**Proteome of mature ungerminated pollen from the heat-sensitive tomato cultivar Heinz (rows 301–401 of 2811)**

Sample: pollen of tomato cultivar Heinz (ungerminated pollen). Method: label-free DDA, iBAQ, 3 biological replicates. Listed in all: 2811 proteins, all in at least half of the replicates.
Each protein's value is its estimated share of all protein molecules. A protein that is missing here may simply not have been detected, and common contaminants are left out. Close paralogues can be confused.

gene or accession	protein	organism	abundance (%)	seen in
LOC100194344	Solyc09g075290.3.1 60S ribosomal protein L18 (AHRD V3.3 *** B6SJC8_MAIZE)	Zea mays	0.068	3/3
T459_04928	Solyc02g068740.3.1 Glycine cleavage system H protein (AHRD V3.3 *** A0A1U8FKG0_CAPAN)	Capsicum annuum	0.068	3/3
T459_04788	Solyc02g067450.4.1 Pectate lyase (AHRD V3.3 *** A0A1U8FTH1_CAPAN)	Capsicum annuum	0.068	3/3
L195_g007194	Solyc09g091470.3.1 3-ketoacyl-CoA thiolase peroxisomal-like (AHRD V3.3 *** A0A2K3P5R8_TRIPR)	Trifolium pratense	0.067	3/3
Solyc10g081660.2.1sucrosephosphataseAF49	Solyc10g081660.2.1 sucrose phosphatase AF493563		0.067	3/3
L195_g001023	Solyc09g064450.3.1 NADH dehydrogenase (AHRD V3.3 *** A0A2K3NNI2_TRIPR)	Trifolium pratense	0.067	3/3
Solyc12g056120.1.16-phosphogluconatedehy	Solyc12g056120.1.1 6-phosphogluconate dehydrogenase, decarboxylating (AHRD V3.3 *** A0A2G3B307_CAPCH)		0.066	3/3
A0A2G2YLQ5	Solyc10g085640.1.1 Beta-fructofuranosidase, insoluble isoenzyme CWINV2 (AHRD V3.3 *** A0A2G2YLQ5_CAPAN)	Capsicum annuum	0.066	3/3
nad9	Solyc00g019950.2.1 NADH dehydrogenase subunit 9 (AHRD V3.11 *** tr	Solanum lycopersicum	0.066	3/3
CTI12_AA103010	Solyc02g084670.5.1 S-adenosyl-L-methionine-dependent methyltransferases superfamily protein (AHRD V3.11 *** tr	Artemisia annua	0.065	3/3
A0A200R495	Solyc03g111200.3.1 Adenylate kinase (AHRD V3.3 *** A0A200R495_9MAGN),Pfam:PF00406	Macleaya cordata	0.065	3/3
T459_27492	Solyc05g006520.5.1 Pyruvate dehydrogenase E1 component subunit alpha (AHRD V3.11 *** tr	Capsicum annuum	0.064	3/3
A0A2G2XX03	Solyc06g073900.3.1 Succinate dehydrogenase subunit 6, mitochondrial (AHRD V3.3 *** A0A2G2XX03_CAPAN)	Capsicum annuum	0.064	3/3
T459_19248	Solyc07g008370.5.1 60S ribosomal protein L7 (AHRD V3.11 *** tr	Capsicum annuum	0.064	3/3
BVC80_613g8	Solyc07g065275.1.1 NADH-ubiquinone oxidoreductase (AHRD V3.3 *** A0A200QX89_9MAGN)	Macleaya cordata	0.063	3/3
A0A2G3CJ48	Solyc05g054070.5.1 60S ribosomal protein L6 (AHRD V3.11 *** tr		0.063	3/3
A0A2P6TV14	Solyc02g082860.3.1 Isocitrate dehydrogenase	Chlorella sorokiniana	0.063	3/3
T459_23236	Solyc05g052100.3.1 Glutamate dehydrogenase (AHRD V3.3 *** A0A1U8GQ51_CAPAN)	Capsicum annuum	0.063	3/3
A0A1U8F1N4	Solyc05g010260.5.1 6-phosphogluconate dehydrogenase, decarboxylating (AHRD V3.11 *** tr	Capsicum annuum	0.062	3/3
CTI12_AA529630	Solyc09g011240.3.1 NAD(P)-linked oxidoreductase superfamily protein (AHRD V3.3 *** A0A2U1L511_ARTAN)	Artemisia annua	0.062	3/3
A0A2G2X0V7	Solyc04g079180.3.1 Succinate dehydrogenase subunit 5, mitochondrial (AHRD V3.3 *** A0A2G2X0V7_CAPBA)	Capsicum baccatum	0.062	3/3
H6VUU5	Solyc01g079820.3.1 Peroxiredoxin (AHRD V3.3 *** H6VUU5_9FABA)	Ammopiptanthus mongolicus	0.061	3/3
Solyc01g104590.3.1ribosomalproteinL3	Solyc01g104590.3.1 ribosomal protein L3		0.061	3/3
Solyc06g072770.3.1Bindingpartnerofacd.1	Solyc06g072770.3.1 Binding partner of acd.1		0.061	3/3
CTI12_AA076830	Solyc03g006270.3.1 RAB GTPase (AHRD V3.3 *** A0A2U1Q460_ARTAN)	Artemisia annua	0.06	3/3
CQW23_00808	Solyc08g075690.3.1 Acyl-CoA-binding protein (AHRD V3.3 *** A0A2G2XLT1_CAPBA)	Capsicum baccatum	0.06	3/3
T459_21616	Solyc08g067020.5.1 Cytochrome b-c1 complex subunit 7 (AHRD V3.11 *** tr	Capsicum annuum	0.06	3/3
A0A1U8HES8	Solyc01g011000.3.1 Eukaryotic translation initiation factor 5A (AHRD V3.3 *** A0A1U8HES8_CAPAN)	Capsicum annuum	0.059	3/3
A0A2G3CHN6	Solyc05g052800.3.1 60S ribosomal protein L35a-3 (AHRD V3.3 *** A0A2G3CHN6_CAPCH)		0.059	2/3
T459_00817	Solyc08g077180.3.1 Pyruvate kinase (AHRD V3.3 *** A0A1U8GRH5_CAPAN)	Capsicum annuum	0.058	3/3
fumC	Solyc09g075450.3.1 Fumarate hydratase class II (AHRD V3.3 *** A0A248JQX4_9PROT)	Nitrospirillum viridazoti	0.058	3/3
T459_16791	Solyc06g054510.5.1 Acyl carrier protein (AHRD V3.11 *** tr	Capsicum annuum	0.058	3/3
Solyc12g010040.2.1leucineaminopeptidaseA	Solyc12g010040.2.1 leucine aminopeptidase A		0.058	3/3
T459_06400	Solyc02g084710.3.1 Thioredoxin (AHRD V3.3 *** A0A1U8FW99_CAPAN)	Capsicum annuum	0.058	3/3
CTI12_AA456640	Solyc01g100360.4.1 Dihydrolipoyl dehydrogenase (AHRD V3.3 *** A0A2U1LTA9_ARTAN)	Artemisia annua	0.057	3/3
CQW23_21356	Solyc09g007940.3.1 Adenosine kinase (AHRD V3.3 *** A0A2G2VXW7_CAPBA)	Capsicum baccatum	0.057	3/3
T459_28939	Solyc11g069720.2.1 Cell division cycle protein 48-like protein (AHRD V3.3 *** A0A1U8EVJ0_CAPAN)	Capsicum annuum	0.057	3/3
A5JPK5	Solyc09g082990.3.1 GDP-mannose-3,5-epimerase (AHRD V3.3 *** A5JPK5_VITVI)	Vitis vinifera	0.057	3/3
T459_28776	Solyc06g075210.5.1 Protein disulfide-isomerase (AHRD V3.11 *** tr	Capsicum annuum	0.057	3/3
Solyc02g076860.3.1PollenallergenOlee.1	Solyc02g076860.3.1 Pollen allergen Ole e.1		0.057	3/3
CTI12_AA389650	Solyc09g090190.3.1 S-adenosyl-L-methionine-dependent methyltransferases superfamily protein (AHRD V3.3 *** A0A2U1MED4_ARTAN)	Artemisia annua	0.056	3/3
CISIN_1g031715mg	Solyc01g007860.3.1 Ubiquitin-conjugating enzyme variant (AHRD V3.3 *** C8CP48_CITSI)	Citrus sinensis	0.056	3/3
Q8W505	Solyc12g088160.3.1 Phosphoenolpyruvate carboxykinase (AHRD V3.3 *** Q8W505_SOLLC)	Solanum lycopersicum	0.055	3/3
103487678	Solyc02g069300.1.1 pectinesterase inhibitor-like (AHRD V3.3 -** A0A1S3B9K9_CUCME)	Cucumis melo	0.055	3/3
CHLRE_12g520350v5	Solyc06g071000.3.1 Aldehyde dehydrogenase (AHRD V3.3 *** A8J5Z8_CHLRE)	Chlamydomonas reinhardtii	0.055	3/3
A0A2G3DGL0	Solyc01g097760.3.1 60S ribosomal protein L7a (AHRD V3.3 *** A0A2G3DGL0_CAPCH)		0.055	3/3
CTI12_AA255250	Solyc03g120750.3.1 Ras-related protein (AHRD V3.3 *** A0A2U1NEY8_ARTAN)	Artemisia annua	0.054	2/3
nad7	Solyc00g500184.1.1 NADH dehydrogenase subunit 7 (AHRD V3.3 *** A0A0C5B9X5_9SOLA)	Nicotiana tabacum/Hyoscyamus	0.054	3/3
Solyc02g063070.3.1tft4	Solyc02g063070.3.1 tft4		0.053	3/3
A0A2G2WIK8	Solyc05g052140.4.1 ATP synthase subunit delta, mitochondrial (AHRD V3.11 *** tr	Capsicum baccatum	0.053	3/3
A0A2G3B4Y1	Solyc12g096540.2.1 40S ribosomal protein S10 (AHRD V3.3 *** A0A2G3B4Y1_CAPCH)		0.053	2/3
Solyc03g121070.3.1hexokinase	Solyc03g121070.3.1 hexokinase		0.053	3/3
A0A2K3PGD6	Solyc04g051200.2.1 Alpha-1,4-glucan-protein synthase (AHRD V3.3 *** A0A2K3PGD6_TRIPR)	Trifolium pratense	0.053	3/3
At1g63220	Solyc10g018060.2.1 Calcium-dependent lipid-binding (CaLB domain) family protein (AHRD V3.3 *** A8MRD0_ARATH)	Arabidopsis thaliana	0.053	3/3
Q8S3L0	Solyc07g020860.3.1 Peroxiredoxin (AHRD V3.3 *** Q8S3L0_POPPZ)	Populus tremula	0.052	3/3
T459_25669	Solyc10g086460.2.1 Actin (AHRD V3.3 *** A0A1U8E731_CAPAN)	Capsicum annuum	0.052	3/3
T459_21699	Solyc08g068330.4.1 Aspartate aminotransferase (AHRD V3.11 *** tr	Capsicum annuum	0.051	3/3
Solyc05g052150.4.1ATPsynthasesubunitdelt	Solyc05g052150.4.1 ATP synthase subunit delta, mitochondrial (AHRD V3.3 *-* ATP4_IPOBA)		0.051	3/3
Solyc01g008530.3.1phenylacetaldehyderedu	Solyc01g008530.3.1 phenylacetaldehyde reductase 1		0.051	3/3
T459_18360	Solyc06g083180.4.1 40S ribosomal protein S8 (AHRD V3.3 *** A0A1U8H236_CAPAN)	Capsicum annuum	0.051	3/3
A0A2G2YMS7	Solyc10g083650.1.1 Peroxiredoxin-2E, chloroplastic (AHRD V3.3 *** A0A2G2YMS7_CAPAN)	Capsicum annuum	0.05	3/3
LOC100282948	Solyc05g005160.3.1 ATP-citrate synthase (AHRD V3.3 *** B6TD54_MAIZE)	Zea mays	0.05	3/3
T459_16875	Solyc06g060290.4.1 Protein disulfide-isomerase (AHRD V3.3 *** A0A1U8GVQ2_CAPAN)	Capsicum annuum	0.05	3/3
Solyc05g005710.4.1spermidinesynthase	Solyc05g005710.4.1 spermidine synthase,Pfam:PF01564		0.05	2/3
Solyc06g066800.2.1Nucleotide-diphospho-s	Solyc06g066800.2.1 Nucleotide-diphospho-sugar transferases superfamily protein (AHRD V3.3 *** AT1G64980.3)		0.05	3/3
A0A2G3CQY1	Solyc04g080980.2.1 Coatomer subunit alpha (AHRD V3.3 *** A0A2G3CQY1_CAPCH)		0.049	3/3
GLOIN_2v1610708	Solyc08g080240.3.1 NADH-ubiquinone oxidoreductase (AHRD V3.3 *** A0A2P4Q047_RHIID)	Rhizophagus irregularis	0.049	3/3
A0A2G2YJ75	Solyc08g069110.3.1 UDP-glucose 4,6-dehydratase (AHRD V3.3 *** A0A2G2YJ75_CAPAN)	Capsicum annuum	0.048	3/3
Solyc12g008720.2.160SribosomalproteinL.1	Solyc12g008720.2.1 60S ribosomal protein L.1		0.048	2/3
Solyc01g007910.3.1succinyl-CoAligasealph	Solyc01g007910.3.1 succinyl-CoA ligase alpha.1		0.048	3/3
HSP90	Solyc04g081570.3.1 Heat shock protein 90 (AHRD V3.3 *-* A0A0A7LYT2_ALBBR)	Albuca bracteata	0.048	3/3
P5CS	Solyc06g019170.3.1 Delta-1-pyrroline-5-carboxylate synthase (AHRD V3.3 *** A0A0U1XEG4_LYCCN)	Lycium chinense	0.048	3/3
Solyc01g005960.3.1RNAhelicaseDEAD1	Solyc01g005960.3.1 RNA helicase DEAD1		0.047	3/3
K4BLG4	Solyc03g116620.3.1 Phospholipase D (AHRD V3.3 *** K4BLG4_SOLLC)		0.047	3/3
Solyc12g009400.2.1Pyruvatedehydrogenase.	Solyc12g009400.2.1 Pyruvate dehydrogenase .1		0.047	3/3
T459_12590	Solyc04g072660.4.1 60S ribosomal protein L30 (AHRD V3.3 *** A0A1U8GKR6_CAPAN)	Capsicum annuum	0.047	2/3
CTI12_AA482110	Solyc05g007490.3.1 S-adenosyl-L-methionine-dependent methyltransferases superfamily protein (AHRD V3.3 *** A0A2U1LK68_ARTAN)	Artemisia annua	0.047	3/3
Solyc06g072580.3.1Pyruvatedehydrogenase.	Solyc06g072580.3.1 Pyruvate dehydrogenase .1		0.047	3/3
At1g22520	Solyc11g027870.2.1 MICOS complex subunit Mic10-like protein (DUF543) (AHRD V3.3 *** F4I1E5_ARATH)	Arabidopsis thaliana	0.046	3/3
34G	Solyc12g057110.2.1 14-3-3 protein (AHRD V3.3 *** P93786_SOLTU)	Solanum lycopersicum	0.046	3/3
A0A2G2ZCU2	Solyc06g071910.3.1 3-oxoacyl-[acyl-carrier-protein] reductase, chloroplastic (AHRD V3.3 *** A0A2G2ZCU2_CAPAN),Pfam:PF13561	Capsicum annuum	0.046	3/3
CQW23_01803	Solyc01g049650.4.1 Pyruvate kinase (AHRD V3.11 *** tr	Capsicum baccatum	0.046	3/3
Solyc11g006550.3.1urateoxidase	Solyc11g006550.3.1 urate oxidase		0.046	2/3
A0A2G3CAK1	Solyc06g073300.1.1 60S ribosomal protein L27 (AHRD V3.3 *** A0A2G3CAK1_CAPCH)		0.046	3/3
Solyc12g013860.2.1Protonpump-interactor.	Solyc12g013860.2.1 Proton pump-interactor.1		0.045	3/3
A0A2G3BZK6	Solyc07g043360.1.1 60S ribosomal protein L27 (AHRD V3.3 *** A0A2G3BZK6_CAPCH)		0.045	2/3
LOC107829582	Solyc06g008120.1.1 mitochondrial import receptor subunit TOM9-2 (AHRD V3.3 *** A0A1S4DGA3_TOBAC)	Nicotiana tabacum	0.045	3/3
A0A2G3BN67	Solyc12g006250.3.1 Vesicle transport protein (AHRD V3.3 *** A0A2G3BN67_CAPCH)		0.045	3/3
CTI12_AA505610	Solyc03g025340.1.1 Calcium-dependent lipid-binding (CaLB domain) family protein (AHRD V3.3 *-* A0A2U1LCI8_ARTAN)	Artemisia annua	0.045	3/3
A0A2U1LWN7	Solyc05g054440.5.1 Glucan endo-1,3-beta-glucosidase (AHRD V3.11 *** tr	Artemisia annua	0.045	3/3
BVC80_8349g10	Solyc04g054980.3.1 PLAT/LH2 domain (AHRD V3.3 *** A0A200QB70_9MAGN)	Macleaya cordata	0.044	3/3
Solyc12g098140.2.1Unknownprotein	Solyc12g098140.2.1 Unknown protein		0.044	3/3
L195_g012066	Solyc06g082130.3.1 Pyruvate decarboxylase (AHRD V3.3 *** A0A2K3PJA8_TRIPR)	Trifolium pratense	0.044	3/3
CTI12_AA476570	Solyc03g118710.3.1 Calcium-dependent lipid-binding (CaLB domain) family protein (AHRD V3.3 *** A0A2U1LMA8_ARTAN)	Artemisia annua	0.044	3/3
BVC80_9085g40	Solyc01g112230.4.1 Plant EC metallothionein-like protein (AHRD V3.3 *** A0A200PQZ1_9MAGN)	Macleaya cordata	0.044	3/3
T459_18779	Solyc07g005940.4.1 V-type proton ATPase subunit H (AHRD V3.3 *** A0A2G2YZQ7_CAPAN)	Capsicum annuum	0.044	3/3
A0A2G3B416	Solyc12g088720.2.1 Polyadenylate-binding protein (AHRD V3.3 *** A0A2G3B416_CAPCH)		0.043	3/3
Solyc12g014380.3.1glucose-6-phosphateiso	Solyc12g014380.3.1 glucose-6-phosphate isomerase DQ451687		0.043	3/3
A0A2G3B4L7	Solyc08g075780.5.1 Ubiquitin-fold modifier 1 (AHRD V3.11 *** tr		0.043	2/3
A0A1Y1I8A7	Solyc10g007700.3.1 Rab family GTPase (AHRD V3.3 *** A0A1Y1I8A7_KLENI)	Klebsormidium nitens	0.043	2/3
T459_26353	Solyc10g081530.2.1 V-type proton ATPase subunit (AHRD V3.3 *** A0A1U8FH10_CAPAN)	Capsicum annuum	0.043	2/3